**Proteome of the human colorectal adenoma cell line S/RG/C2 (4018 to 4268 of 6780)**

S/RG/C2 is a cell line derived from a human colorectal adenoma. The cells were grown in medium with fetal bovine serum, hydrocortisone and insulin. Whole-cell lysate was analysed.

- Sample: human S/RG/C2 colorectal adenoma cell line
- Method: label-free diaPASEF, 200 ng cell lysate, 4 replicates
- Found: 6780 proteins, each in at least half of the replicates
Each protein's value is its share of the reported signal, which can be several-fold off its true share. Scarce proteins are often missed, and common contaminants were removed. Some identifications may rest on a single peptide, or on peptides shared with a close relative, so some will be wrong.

- WARS2, Tryptophan--tRNA ligase, mitochondrial: 23 ppm
- MFF, Mitochondrial fission factor: 23 ppm
- OBI1, ORC ubiquitin ligase 1: 23 ppm
- FOXJ2, Forkhead box protein J2: 23 ppm
- HACL1, 2-hydroxyacyl-CoA lyase 1: 23 ppm
- IMP3, U3 small nucleolar ribonucleoprotein protein IMP3: 23 ppm
- ARHGEF16, Rho guanine nucleotide exchange factor 16: 23 ppm
- TIMM17B, Mitochondrial import inner membrane translocase subunit Tim17-B: 23 ppm
- NEDD4, E3 ubiquitin-protein ligase NEDD4: 23 ppm
- TAF8, Transcription initiation factor TFIID subunit 8: 23 ppm
- LYSMD3, LysM and putative peptidoglycan-binding domain-containing protein 3: 23 ppm
- RAB6B, Ras-related protein Rab-6B: 23 ppm
- HMCES, Abasic site processing protein HMCES: 23 ppm
- CAMSAP3, Calmodulin-regulated spectrin-associated protein 3: 23 ppm
- RBM42, RNA-binding protein 42: 23 ppm
- CCSAP, Centriole, cilia and spindle-associated protein: 23 ppm
- FNBP1, Formin-binding protein 1: 23 ppm
- ENTPD6, Ectonucleoside triphosphate diphosphohydrolase 6: 23 ppm
- CLK4, Dual specificity protein kinase CLK4: 23 ppm
- TLE3, Transducin-like enhancer protein 3: 23 ppm
- VSIG2, V-set and immunoglobulin domain-containing protein 2: 23 ppm
- TRAPPC8, Trafficking protein particle complex subunit 8: 23 ppm
- GNPDA1, Glucosamine-6-phosphate deaminase 1: 23 ppm
- IGF2, Insulin-like growth factor 2: 23 ppm
- C1orf174, UPF0688 protein C1orf174: 23 ppm
- MYO9B, Unconventional myosin-IXb: 23 ppm
- DHPS, Deoxyhypusine synthase: 23 ppm
- TCF12, Transcription factor 12: 23 ppm
- BCL11A, BCL11 transcription factor A: 23 ppm
- KCNN4, Intermediate conductance calcium-activated potassium channel protein 4: 23 ppm
- SLC35F5, Solute carrier family 35 member F5: 23 ppm
- TPRKB, EKC/KEOPS complex subunit TPRKB: 22 ppm
- OMA1, Metalloendopeptidase OMA1, mitochondrial: 22 ppm
- VKORC1, Vitamin K epoxide reductase complex subunit 1: 22 ppm
- KPNA6, Importin subunit alpha-7: 22 ppm
- YME1L1, ATP-dependent zinc metalloprotease YME1L1: 22 ppm
- ZNF428, Zinc finger protein 428: 22 ppm
- NCK1, SH2/SH3 adapter protein NCK1: 22 ppm
- POLR3G, DNA-directed RNA polymerase III subunit RPC7: 22 ppm
- RRP7A, Ribosomal RNA-processing protein 7 homolog A: 22 ppm
- PAPSS1, Bifunctional 3'-phosphoadenosine 5'-phosphosulfate synthase 1: 22 ppm
- LGMN, Legumain: 22 ppm
- VAC14, Protein VAC14 homolog: 22 ppm
- TACC1, Transforming acidic coiled-coil-containing protein 1: 22 ppm
- RBM45, RNA-binding protein 45: 22 ppm
- BRD3, Bromodomain-containing protein 3: 22 ppm
- RSRC1, Serine/Arginine-related protein 53: 22 ppm
- LMF2, Lipase maturation factor 2: 22 ppm
- TNFRSF10A, Tumor necrosis factor receptor superfamily member 10A: 22 ppm
- EIF3M, Eukaryotic translation initiation factor 3 subunit M: 22 ppm
- COPRS, Coordinator of PRMT5 and differentiation stimulator: 22 ppm
- DNMT1, DNA (cytosine-5)-methyltransferase 1: 22 ppm
- COG1, Conserved oligomeric Golgi complex subunit 1: 22 ppm
- HMMR, Hyaluronan mediated motility receptor: 22 ppm
- SPAST, Spastin: 22 ppm
- CEP85, Centrosomal protein of 85 kDa: 22 ppm
- CEP170B, Centrosomal protein of 170 kDa protein B: 22 ppm
- CHCHD7, Coiled-coil-helix-coiled-coil-helix domain-containing protein 7: 22 ppm
- SRP54, Signal recognition particle subunit SRP54: 22 ppm
- PLA2G4A, Cytosolic phospholipase A2: 22 ppm
- THOC1, THO complex subunit 1: 22 ppm
- NUP107, Nuclear pore complex protein Nup107: 22 ppm
- STXBP5, Syntaxin-binding protein 5: 22 ppm
- TMEM54, Transmembrane protein 54: 22 ppm
- FBP2, Fructose-1,6-bisphosphatase isozyme 2: 22 ppm
- CDC42BPG, Serine/threonine-protein kinase MRCK gamma: 22 ppm
- IGFBP3, Insulin-like growth factor-binding protein 3: 22 ppm
- LTBR, Tumor necrosis factor receptor superfamily member 3: 22 ppm
- PRPF31, U4/U6 small nuclear ribonucleoprotein Prp31: 22 ppm
- RAP1GDS1, Rap1 GTPase-GDP dissociation stimulator 1: 22 ppm
- LSM14B, Protein LSM14 homolog B: 22 ppm
- DDX51, ATP-dependent RNA helicase DDX51: 22 ppm
- GPHN, Gephyrin: 22 ppm
- EPHB4, Ephrin type-B receptor 4: 22 ppm
- MSH2, DNA mismatch repair protein Msh2: 22 ppm
- OR4K3, Olfactory receptor 4K3: 22 ppm, seen in 2 of 4
- PHYH, Phytanoyl-CoA dioxygenase, peroxisomal: 22 ppm
- ABHD16A, Phosphatidylserine lipase ABHD16A: 22 ppm
- OSBPL5, Oxysterol-binding protein-related protein 5: 22 ppm
- NCS1, Neuronal calcium sensor 1: 22 ppm
- MOB1B, MOB kinase activator 1B: 22 ppm
- SLC25A11, Mitochondrial 2-oxoglutarate/malate carrier protein: 22 ppm
- ARHGAP26, Rho GTPase-activating protein 26: 22 ppm
- YAE1, Protein YAE1 homolog: 22 ppm
- MACC1, Metastasis-associated in colon cancer protein 1: 22 ppm
- NIFK, MKI67 FHA domain-interacting nucleolar phosphoprotein: 22 ppm
- MKI67, Proliferation marker protein Ki-67: 22 ppm
- EFL1, Elongation factor-like GTPase 1: 22 ppm
- EXOC7, Exocyst complex component 7: 22 ppm
- CNOT2, CCR4-NOT transcription complex subunit 2: 22 ppm
- MBLAC1, Metallo-beta-lactamase domain-containing protein 1: 22 ppm
- AGPAT3, 1-acyl-sn-glycerol-3-phosphate acyltransferase gamma: 22 ppm
- TMEM223, Transmembrane protein 223: 22 ppm
- INPPL1, Phosphatidylinositol 3,4,5-trisphosphate 5-phosphatase 2: 22 ppm
- ING4, Inhibitor of growth protein 4: 22 ppm
- UBE2O, (E3-independent) E2 ubiquitin-conjugating enzyme: 22 ppm
- FAM20B, Glycosaminoglycan xylosylkinase: 22 ppm
- C2CD5, C2 domain-containing protein 5: 22 ppm
- SYF2, Pre-mRNA-splicing factor SYF2: 22 ppm
- VPS36, Vacuolar protein-sorting-associated protein 36: 22 ppm
- MYORG, Myogenesis-regulating glycosidase: 22 ppm
- GPAA1, GPI-anchor transamidase component GPAA1: 22 ppm
- C1RL, Complement C1r subcomponent-like protein: 22 ppm
- NUDT8, Mitochondrial coenzyme A diphosphatase NUDT8: 22 ppm
- DOCK6, Dedicator of cytokinesis protein 6: 22 ppm
- RANBP2, E3 SUMO-protein ligase RanBP2: 22 ppm
- RBM33, RNA-binding protein 33: 22 ppm
- PAPOLA, Poly(A) polymerase alpha: 22 ppm
- GRPEL2, GrpE protein homolog 2, mitochondrial: 22 ppm
- MEF2D, Myocyte-specific enhancer factor 2D: 22 ppm
- CTSV, Cathepsin L2: 22 ppm
- PPP1R16A, Protein phosphatase 1 regulatory subunit 16A: 22 ppm
- NOTCH1, Neurogenic locus notch homolog protein 1: 22 ppm
- NOL10, Nucleolar protein 10: 22 ppm
- EXOSC1, Exosome complex component CSL4: 22 ppm
- LOXHD1, Lipoxygenase homology domain-containing protein 1: 22 ppm
- DOCK2, Dedicator of cytokinesis protein 2: 22 ppm, seen in 3 of 4
- PERP, p53 apoptosis effector related to PMP-22: 22 ppm
- ULBP2, UL16-binding protein 2: 22 ppm
- TBRG4, FAST kinase domain-containing protein 4: 22 ppm
- CHRM3, Muscarinic acetylcholine receptor M3: 22 ppm
- RXRB, Retinoic acid receptor RXR-beta: 22 ppm
- EIF2B3, Translation initiation factor eIF2B subunit gamma: 22 ppm
- LYPLAL1, Lysophospholipase-like protein 1: 22 ppm
- AP1M1, AP-1 complex subunit mu-1: 22 ppm
- WLS, Protein wntless homolog: 22 ppm
- ERICH5, Glutamate-rich protein 5: 22 ppm
- CAMLG, Guided entry of tail-anchored proteins factor CAMLG: 21 ppm
- HSD17B7, 3-keto-steroid reductase/17-beta-hydroxysteroid dehydrogenase 7: 21 ppm
- ATRN, Attractin: 21 ppm
- FKBP8, Peptidyl-prolyl cis-trans isomerase FKBP8: 21 ppm
- ZNF148, Zinc finger protein 148: 21 ppm
- GBP1, Guanylate-binding protein 1: 21 ppm
- RAB24, Ras-related protein Rab-24: 21 ppm
- PDCD11, Protein RRP5 homolog: 21 ppm
- TATDN1, Deoxyribonuclease TATDN1: 21 ppm
- ACP6, Lysophosphatidic acid phosphatase type 6: 21 ppm
- HSD17B8, (3R)-3-hydroxyacyl-CoA dehydrogenase: 21 ppm
- WASH6P, WAS protein family homolog 6: 21 ppm
- COQ3, Ubiquinone biosynthesis O-methyltransferase, mitochondrial: 21 ppm
- EIF4EBP1, Eukaryotic translation initiation factor 4E-binding protein 1: 21 ppm
- RHBDD1, Rhomboid-related protein 4: 21 ppm
- TSKS, Testis-specific serine kinase substrate: 21 ppm
- SCAF1, Splicing factor, arginine/serine-rich 19: 21 ppm
- ACTL6B, Actin-like protein 6B: 21 ppm, seen in 2 of 4
- EPB41L3, Band 4.1-like protein 3: 21 ppm, seen in 3 of 4
- SNF8, Vacuolar-sorting protein SNF8: 21 ppm
- DCBLD1, Discoidin, CUB and LCCL domain-containing protein 1: 21 ppm
- KIDINS220, Kinase D-interacting substrate of 220 kDa: 21 ppm
- APLF, Aprataxin and PNK-like factor: 21 ppm
- IRF6, Interferon regulatory factor 6: 21 ppm
- UBLCP1, Ubiquitin-like domain-containing CTD phosphatase 1: 21 ppm
- GRTP1, Growth hormone-regulated TBC protein 1: 21 ppm
- RRP12, RRP12-like protein: 21 ppm
- CWC27, Spliceosome-associated protein CWC27 homolog: 21 ppm
- RHOT1, Mitochondrial Rho GTPase 1: 21 ppm
- FNTA, Protein farnesyltransferase/geranylgeranyltransferase type-1 subunit alpha: 21 ppm
- FBXO30, F-box only protein 30: 21 ppm
- MUC20, Mucin-20: 21 ppm
- LRP11, Low-density lipoprotein receptor-related protein 11: 21 ppm, seen in 3 of 4
- CEBPA, CCAAT/enhancer-binding protein alpha: 21 ppm
- HDHD2, Haloacid dehalogenase-like hydrolase domain-containing protein 2: 21 ppm
- EIF1, Eukaryotic translation initiation factor 1: 21 ppm
- UBE2J1, Ubiquitin-conjugating enzyme E2 J1: 21 ppm
- IAH1, Isoamyl acetate-hydrolyzing esterase 1 homolog: 21 ppm
- ZC3H8, Zinc finger CCCH domain-containing protein 8: 21 ppm
- TAB1, TGF-beta-activated kinase 1 and MAP3K7-binding protein 1: 21 ppm
- ARB2A, Cotranscriptional regulator ARB2A: 21 ppm
- MLYCD, Malonyl-CoA decarboxylase, mitochondrial: 21 ppm
- RGS10, Regulator of G-protein signaling 10: 21 ppm
- DTX3L, E3 ubiquitin-protein ligase DTX3L: 21 ppm
- Mgu, Uroporphyrinogen-III synthase: 21 ppm
- EOGT, EGF domain-specific O-linked N-acetylglucosamine transferase: 21 ppm
- DTD1, D-aminoacyl-tRNA deacylase 1: 21 ppm
- ADAT2, tRNA-specific adenosine deaminase 2: 21 ppm
- FIBP, Acidic fibroblast growth factor intracellular-binding protein: 21 ppm
- SFXN4, Sideroflexin-4: 21 ppm
- MRFAP1, MORF4 family-associated protein 1: 21 ppm
- PARS2, Probable proline--tRNA ligase, mitochondrial: 21 ppm
- CSNK1G1, Casein kinase I isoform gamma-1: 21 ppm
- PBRM1, Protein polybromo-1: 21 ppm
- MTUS1, Microtubule-associated tumor suppressor 1: 21 ppm
- RIF1, Telomere-associated protein RIF1: 21 ppm
- GOLGA7, Golgin subfamily A member 7: 21 ppm
- ZNF687, Zinc finger protein 687: 21 ppm
- ZNF787, Zinc finger protein 787: 21 ppm
- CHPF, Chondroitin sulfate synthase 2: 21 ppm
- OSTC, Oligosaccharyltransferase complex subunit OSTC: 21 ppm, seen in 3 of 4
- TYK2, Non-receptor tyrosine-protein kinase TYK2: 21 ppm
- RARS2, Probable arginine--tRNA ligase, mitochondrial: 21 ppm
- GLMP, Glycosylated lysosomal membrane protein: 21 ppm
- MON2, Protein MON2 homolog: 21 ppm
- DIAPH2, Protein diaphanous homolog 2: 21 ppm
- ENO2, Gamma-enolase: 21 ppm
- DHRS3, Short-chain dehydrogenase/reductase 3: 21 ppm
- LCOR, Ligand-dependent corepressor: 21 ppm
- XYLT1, Xylosyltransferase 1: 21 ppm
- RALGAPA2, Ral GTPase-activating protein subunit alpha-2: 21 ppm
- JMJD6, Bifunctional arginine demethylase and lysyl-hydroxylase JMJD6: 21 ppm
- MAP1S, Microtubule-associated protein 1S: 21 ppm
- IL2RG, Cytokine receptor common subunit gamma: 21 ppm
- MRPL3, Large ribosomal subunit protein uL3m: 21 ppm
- MICAL3, [F-actin]-monooxygenase MICAL3: 21 ppm
- UTP25, U3 small nucleolar RNA-associated protein 25 homolog: 21 ppm
- TMEM120A, Transmembrane protein 120A: 21 ppm
- ADGRE2, Adhesion G protein-coupled receptor E2: 21 ppm, seen in 3 of 4
- ATP10B, Phospholipid-transporting ATPase VB: 21 ppm
- WNK2, Serine/threonine-protein kinase WNK2: 21 ppm
- HSD3B1, 3 beta-hydroxysteroid dehydrogenase/Delta 5-->4-isomerase type 1: 21 ppm
- NFATC2IP, NFATC2-interacting protein: 21 ppm
- D2HGDH, D-2-hydroxyglutarate dehydrogenase, mitochondrial: 21 ppm
- CUL4A, Cullin-4A: 21 ppm
- FOXP4, Forkhead box protein P4: 21 ppm
- ULBP1, UL16-binding protein 1: 21 ppm
- ANXA1, Annexin A1: 21 ppm
- VTI1A, Vesicle transport through interaction with t-SNAREs homolog 1A: 21 ppm
- NECAP1, Adaptin ear-binding coat-associated protein 1: 21 ppm
- HARS2, Histidine--tRNA ligase, mitochondrial: 20 ppm
- ATF1, Cyclic AMP-dependent transcription factor ATF-1: 20 ppm
- IFITM3, Interferon-induced transmembrane protein 3: 20 ppm
- GATB, Glutamyl-tRNA(Gln) amidotransferase subunit B, mitochondrial: 20 ppm
- EXOG, Nuclease EXOG, mitochondrial: 20 ppm
- GTF2E1, General transcription factor IIE subunit 1: 20 ppm
- ACOT11, Acyl-coenzyme A thioesterase 11: 20 ppm
- GIPC2, PDZ domain-containing protein GIPC2: 20 ppm
- UAP1L1, UDP-N-acetylhexosamine pyrophosphorylase-like protein 1: 20 ppm
- PRPS2, Ribose-phosphate pyrophosphokinase 2: 20 ppm
- FRMD8, FERM domain-containing protein 8: 20 ppm
- NUP155, Nuclear pore complex protein Nup155: 20 ppm
- NIPBL, Nipped-B-like protein: 20 ppm
- PUM3, Pumilio homolog 3: 20 ppm
- TOR1B, Torsin-1B: 20 ppm
- ARHGEF7, Rho guanine nucleotide exchange factor 7: 20 ppm
- TPST2, Protein-tyrosine sulfotransferase 2: 20 ppm
- ADNP, Activity-dependent neuroprotector homeobox protein: 20 ppm
- THOC3, THO complex subunit 3: 20 ppm
- BICRA, BRD4-interacting chromatin-remodeling complex-associated protein: 20 ppm
- ARK2N, Protein ARK2N: 20 ppm
- SDCCAG8, Serologically defined colon cancer antigen 8: 20 ppm
- TBL3, Transducin beta-like protein 3: 20 ppm
- ATF3, Cyclic AMP-dependent transcription factor ATF-3: 20 ppm
- NUDT16, U8 snoRNA-decapping enzyme: 20 ppm
- UBE2E3/UBE2E2, Ubiquitin-conjugating enzyme E2 E3: 20 ppm
- RBBP8, DNA endonuclease RBBP8: 20 ppm
- NELFB, Negative elongation factor B: 20 ppm
- C5orf22, UPF0489 protein C5orf22: 20 ppm
- STK38L, Serine/threonine-protein kinase 38-like: 20 ppm
- PLEKHG6, Pleckstrin homology domain-containing family G member 6: 20 ppm
- POLR2H, DNA-directed RNA polymerases I, II, and III subunit RPABC3: 20 ppm
- ITPKC, Inositol-trisphosphate 3-kinase C: 20 ppm
- HEATR1, HEAT repeat-containing protein 1: 20 ppm